Rosette leaf metabolites of wild-type Arabidopsis thaliana after 14 days of drought versus watered plants

Water was withheld for 14 days from three-week-old Arabidopsis plants of a Col-0 line carrying the DR5 auxin reporter, and their rosette leaves were compared with leaves of well-watered plants of the same age. Metabolites were measured by GC-TOF-MS after trimethylsilyl derivatization. Because extracts were made per fresh weight, dehydration itself raises the apparent concentrations.

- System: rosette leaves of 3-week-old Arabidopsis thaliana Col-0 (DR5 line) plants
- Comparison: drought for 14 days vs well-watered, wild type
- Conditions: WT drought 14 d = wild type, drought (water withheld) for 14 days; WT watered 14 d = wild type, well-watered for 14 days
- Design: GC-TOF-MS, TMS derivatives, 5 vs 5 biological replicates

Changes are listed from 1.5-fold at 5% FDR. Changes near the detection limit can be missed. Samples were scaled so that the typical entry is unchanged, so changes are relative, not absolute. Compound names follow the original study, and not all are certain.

Of 82 compounds compared, 21 were higher and 6 lower in “WT drought 14 d” than in “WT watered 14 d”.

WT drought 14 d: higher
Tryptophan: 22x, 5/5 agree; Isoleucine: 21x, 5/5 agree; Tyrosine: 17x, 5/5 agree; Histidine: 8.3x, 5/5 agree; 2-Aminoadipic acid: 7.2x, 5/5 agree; Methionine: 5.6x, 5/5 agree; Valine: 5.6x, 5/5 agree; Phenylalanine: 4.8x, 5/5 agree; beta-Alanine: 4.6x, 5/5 agree; Threonine: 4.2x, 5/5 agree; Gluconic acid: 4x, 5/5 agree; Glutamine: 3.1x, 5/5 agree; Alanine: 3.1x, 5/5 agree; Cystine: 2.3x, 5/5 agree; Lysine: 2.2x, 5/5 agree; 2-Oxoglutaric acid: 2x, 5/5 agree; Proline: 1.8x, 5/5 agree; Sucrose: 1.7x, 5/5 agree; Glycine: 1.7x, 5/5 agree; Fructose 6-phosphate: 1.7x, 5/5 agree; Isocitric acid: 1.5x, 5/5 agree.

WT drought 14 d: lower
Galactose: 39x, 5/5 agree; Mannose: 26x, 5/5 agree; Quinic acid: 5.8x, 5/5 agree; Aconitic acid: 3.9x, 5/5 agree; Lactic acid: 3.4x, 5/5 agree; Fumaric acid: 3.2x, 5/5 agree.

Aromatic and branched-chain amino acids increase many-fold, including tryptophan, isoleucine and tyrosine, a pattern often linked to protein breakdown under severe water loss. 2-Aminoadipic acid, an intermediate of lysine catabolism, is also strongly raised. Galactose and mannose drop markedly.